## Enpp1 (Ectonucleotide pyrophosphatase/phosphodiesterase family member 1) in Mus musculus

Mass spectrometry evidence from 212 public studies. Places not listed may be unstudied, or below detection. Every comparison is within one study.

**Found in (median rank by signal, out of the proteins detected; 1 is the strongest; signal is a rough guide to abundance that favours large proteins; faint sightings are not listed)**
fibroblasts [#570 of 7900 (1 study)]
tendon [#600 of 3000 (2 studies, 500 to 700)]
NSC-34 cells [#1000 of 6300 (1 study)]
superior mesenteric artery [#720 of 2400 (1 study)]
thoracic aorta [#1400 of 7900 (1 study)]
cortical astrocytes [#1300 of 6500 (1 study)]
middle cerebral artery [#530 of 1100 (1 study)]
circle of Willis [#1200 of 4000 (1 study)]
hepatocytes [#1600 of 6600 (3 studies, 960 to 1700)]
aorta [#1500 of 4600 (2 studies, 1100 to 1900)]
small intestine [#1900 of 6900 (1 study)]
large intestine [#2000 of 7300 (1 study)]
muscle-tendon junction [#1400 of 3400 (1 study)]
aortic arch [#970 of 1700 (1 study)]
colon epithelium (Mus musculus with Citrobacter rodentium) [#1900 of 6300 (1 study)]
embryonic fibroblasts [#1900 of 6400 (9 studies, middle half 1800 to 2900)]
iKras PDAC cells [#1800 of 5100 (1 study)]
dorsal root ganglion [#2200 of 7900 (3 studies, 820 to 3200)]
tenocytes [#2100 of 6200 (1 study)]
ear dermis [#1200 of 2000 (1 study)]
blood myeloid cells [#2100 of 6000 (1 study)]
C2C12 myotubes [#2000 of 5400 (2 studies, 1300 to 2800)]
aortic root [#1400 of 2400 (1 study)]
liver [#2000 of 5100 (74 studies, middle half 1600 to 2500)]
pancreas [#2300 of 7000 (3 studies, 720 to 2800)]
forepaw [#1600 of 3500 (1 study)]
soleus muscle [#2000 of 5100 (2 studies, 1800 to 2200)]
sperm [#2100 of 4700 (2 studies, 860 to 3300)]
primary hepatocytes [#2200 of 4900 (2 studies, 2000 to 2400)]
Neuro-2a cells [#2700 of 7200 (2 studies, 1100 to 4200)]
sciatic nerve [#2600 of 6700 (4 studies, 1500 to 3500)]
colon [#2800 of 8200 (4 studies, 2600 to 3200)]
pancreatic cancer cells [#2800 of 7100 (1 study)]
kidney [#2600 of 5800 (17 studies, middle half 2200 to 3300)]
kidney tubules [#2800 of 6100 (2 studies, 2700 to 2900)]
skeletal muscle [#2100 of 3500 (2 studies, 1700 to 2600)]
KPK cells [#2200 of 3700 (1 study)]
jejunum [#3300 of 7600 (2 studies, 1900 to 4600)]
cecum [#2500 of 4200 (1 study)]
blastocyst [#2500 of 4200 (1 study)]
bone marrow-derived macrophages [#3100 of 6500 (3 studies, 1800 to 4500)]
cultured microglia [#3300 of 7000 (1 study)]
thalamus [#3700 of 8800 (1 study)]
submandibular gland [#2400 of 3900 (1 study)]
distal colon [#3100 of 6000 (1 study)]
spleen [#3400 of 7400 (6 studies, 2400 to 4100)]
calvarial osteoblasts [#2800 of 4800 (1 study)]
full-grown oocytes [#2600 of 4200 (1 study)]
ovary [#3400 of 6900 (2 studies, 2500 to 4300)]
sublingual gland [#2600 of 3900 (1 study)]
intestinal epithelial cells [#3500 of 7300 (1 study)]
stomach [#3700 of 7700 (3 studies, 2700 to 4100)]
preosteoclasts [#3100 of 5600 (1 study)]
forebrain [#3700 of 7600 (1 study)]
diaphragm [#3400 of 6100 (1 study)]
calvaria [#2900 of 4600 (1 study)]
Paneth cells [#2900 of 4600 (1 study)]
glomerulus [#3400 of 6200 (2 studies, 2700 to 4100)]
CD8+ T cells [#3800 of 7700 (1 study)]
Paneth cells (Mus musculus with Salmonella enterica) [#3000 of 4600 (1 study)]
NIH-3T3 cells [#3400 of 5700 (1 study)]
proximal colon [#3500 of 5900 (1 study)]
Th17 cells [#3600 of 6000 (1 study)]
intestine [#4000 of 7600 (3 studies, 1500 to 4600)]
hippocampus [#4000 of 7600 (2 studies, 3300 to 4800)]
colon epithelial cells [#3800 of 6800 (3 studies, 2900 to 4100)]
cortex [#3800 of 6700 (1 study)]
AML12 cells [#3600 of 5800 (2 studies, 2100 to 5200)]
glomeruli [#4700 of 9700 (1 study)]
pericytes [#3400 of 5000 (1 study)]
cerebellum [#3900 of 6000 (2 studies, 3800 to 4000)]
N9 microglia [#4100 of 6300 (1 study)]
ileum [#4000 of 6100 (1 study)]
lung adenocarcinoma cells [#3900 of 5500 (1 study)]
brain endothelial cells [#4200 of 6400 (2 studies, 3800 to 4600)]
brain [#4700 of 7600 (8 studies, middle half 3900 to 5000)]
striatum [#5100 of 8800 (1 study)]
retina [#4800 of 7700 (1 study)]
B cells [#4800 of 7500 (1 study)]
lung fibroblasts [#4700 of 7100 (1 study)]
cerebral cortex [#5800 of 8600 (1 study)]
hepatoma cells [#5800 of 8600 (1 study)]
lung [#6100 of 9100 (3 studies, 4400 to 6300)]

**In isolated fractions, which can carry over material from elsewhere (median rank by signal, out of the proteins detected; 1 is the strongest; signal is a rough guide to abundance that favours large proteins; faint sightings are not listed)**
pancreatic cancer cells, cell surface [#52 of 590 (1 study)]
M1 myeloid leukemia cells, cell surface [#97 of 800 (1 study)]
primary myoblasts, cytoplasm [#320 of 3800 (1 study)]
bone marrow-derived macrophages, phagosomes [#290 of 2100 (1 study)]
iKras PDAC cells, RNA-bound proteins (OOPS interface) [#560 of 2200 (1 study)]
tail tendon, soluble fraction [#690 of 2600 (1 study)]
primary hepatocytes, insoluble fraction [#640 of 2200 (1 study)]
liver, cytoplasm [#1200 of 6600 (1 study)]

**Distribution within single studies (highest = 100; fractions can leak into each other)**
liver 100, kidney 63, brain 42
cultured microglia 100, microglia 1
liver 100, kidney 68, brain 55
large intestine 100, stomach 63, kidney 54, spleen 49, down to gonadal adipose tissue 21
dorsal root ganglion 100, sciatic nerve 79, dorsal spinal cord 54
fractions of 4T1 cells: small extracellular vesicles 100, 2800 g pellet 25, large extracellular vesicles 20, blebbisomes 18, down to motile vesicles 9

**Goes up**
blastocysts from C57BL/6J female x PWK/PhJ male mice, cultured in vitro from 8-cell embryos vs full-grown oocytes of C57BL/6J female mice | blastocyst vs full-grown oocyte | quantified only in Blastocyst (n=2)
mouse C2C12 myoblast cells | Psme3 siRNA vs control luciferase siRNA | 2.2-fold (n=2)
C2C12 mouse myoblast cells | Zbed6 knockout vs wild type | 3.7-fold
NP-40 soluble fraction of left ventricles of 14-17 week old mice | Rbm20 P635L knock-in vs wild type | 1.5-fold (n=6)
Lin-negative leukemia stem cells sorted from spleens of leukemic mice | Slc6a6 (TauT) knockout vs wild type | 2.1-fold (n=5)
liver of C57BL/6J mice | 4 weeks vs 1 week of age | 2.1-fold (n=10)
liver of Ldlr-deficient mice | high-fat diet vs regular chow diet, 6 months | 11-fold (n=6)
cytoplasmic fraction of livers from 3-month-old C57BL/6 mice | p62 T352A knock-in vs p62 wild type, both with hepatocyte Atg7 knockout | 3.9-fold
liver of mice | long-acting glucagon analogue vs vehicle, chow diet | 2.1-fold (n=4)
lung tissue of mice | bleomycin-induced fibrosis at day 28 vs healthy day 0 | 1.5-fold (n=4)
allograft tumors of mouse melanoma cells grown in C57BL/6 mice | Ndufs4 knockout vs non-targeting control | 1.5-fold (n=4)
CD11b-positive microglia isolated from cerebrum of mice | APP NL-G-F knock-in vs wild type, 12 months old | 2.4-fold (n=3)
MutuDC dendritic cell line from mouse | bafilomycin A1 vs mock | 2.7-fold (n=3)
pancreatic islets of female mice | beta-cell Vps41 knockout vs floxed control | 3.3-fold (n=3)
primary hepatocytes isolated from liver of adult male C57BL/6NTac mice and 2D-cultured vs liver of adult male C57BL/6NTac mice | 24 h 2D culture of primary hepatocytes vs whole liver | 3.3-fold (n=8)
right ventricle of mice | Pkp2 conditional knockout vs control | 1.4-fold (n=5)
spleen of C57BL/6J mice | 4 weeks vs 1 week of age | 2.3-fold (n=10)

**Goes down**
secreted proteins in concentrated culture supernatant of mouse 9091 pancreatic cancer cells | trametinib plus nintedanib (3 days) vs untreated | 1.7-fold (n=3)
primary B cells from mouse lymph nodes | activated vs naive | 3-fold (n=3)
B cells purified from lymph nodes of adult C57BL/6 mice | anti-IgM + anti-CD40 (40 h) vs naive | 3.4-fold (n=3)
B cells purified from lymph nodes of adult C57BL/6 mice | anti-IgM + anti-CD40 + IL-4 (40 h) vs naive | 3.4-fold (n=3)
B cells purified from lymph nodes of adult C57BL/6 mice | anti-IgM + IL-4 (40 h) vs naive | 2.9-fold (n=3)
cytoplasmic fraction of bone marrow cells from INR leukemic mice co-cultured with bone marrow endothelial cells | Compound 27 Elovl1 inhibitor (5 days) vs vehicle | 2.1-fold (n=3)
membrane fraction of bone marrow cells from INR leukemic mice co-cultured with bone marrow endothelial cells | Compound 27 Elovl1 inhibitor (7 days) vs vehicle | 2.6-fold (n=3)
EpCAM+ colonic epithelial cells sorted from distal colon of C57BL/6 mice | C. rodentium-attached vs non-attached cells, wild-type infection at 6 dpi | 1.5-fold (n=3)
EpCAM+ colonic epithelial cells sorted from distal colon of C57BL/6 mice | C. rodentium-attached vs non-attached cells, CRM12 infection at 6 dpi | 1.4-fold (n=3)
Slc33a1 knockout KPK mouse lung cancer cells | Slc33a1 knockout with empty vector vs Slc33a1 cDNA add-back | 1.4-fold (n=3)
livers of adult female mice after 24 h fasting | hepatocyte Tsc1 knockout with RagA GTP vs wild type | 1.5-fold (n=4)
peptidisc membrane protein library from liver of mice | high-fat diet with ethanol in drinking water vs untreated | 2.7-fold (n=3)
cytoplasmic fraction of livers from 3-month-old C57BL/6 mice | hepatocyte-specific Atg7 knockout vs control | 4.7-fold
quiescent primary lung fibroblasts from mice, grown to confluence in culture | 450 mOsm/l medium vs 350 mOsm/l control, both at 37 °C | 1.5-fold (n=2)
mouse macrophages in culture | Neisseria OMVs (50 µg/mL, 24 h) vs PBS | 1.6-fold (n=3)
oocyte-like cells (mini-oocytes) induced in culture from mouse embryonic stem cells vs fully grown oocytes collected from ovaries of mice | 4F mini-oocytes (day 21) vs in vivo fully grown oocytes | quantified only in In vivo oocytes (n=3)
conditioned medium of cultured pancreatic cancer cells derived from KPCP mouse tumors | BB94 vs DMSO | 1.8-fold (n=3)
back skin of adult mice | imiquimod with vehicle gel vs vehicle gel only | 1.7-fold (n=6)

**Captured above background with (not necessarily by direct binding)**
streptavidin pull-downs from mouse cells expressing ectromelia virus C15 protein constructs | C15-TurboID proximity labeling vs 802-TurboID control | 2.1-fold (n=5)

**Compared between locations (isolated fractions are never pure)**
extracellular vesicles from mouse 4T1 breast cancer cells | MoVes vs small EVs | 10-fold lower (n=3)
extracellular vesicles from mouse 4T1 breast cancer cells | MoVes vs large EVs | 2.6-fold lower (n=3)
Mus musculus | dorsal spinal cord vs dorsal root ganglia | 1.8-fold lower (n=6)
Mus musculus | kidney vs brain | 1.5-fold higher (n=2)
Mus musculus nuclear extract | kidney vs liver, ZT10 | 2.4-fold lower (n=3)
hepatocytes sorted by CD73 and E-cadherin from mouse liver | lobule layer 8 vs lobule layer 1 | 1.7-fold lower (n=5)
Mus musculus | liver vs brain | 2.4-fold higher (n=2)
Mus musculus | liver vs brain | 1.8-fold higher (n=2)
soleus muscle of mice, dissected into parts | tendon vs central muscle | 2.8-fold higher (n=4)
soleus muscle of mice, dissected into parts | tendon vs muscle-tendon junction | 4.6-fold higher (n=4)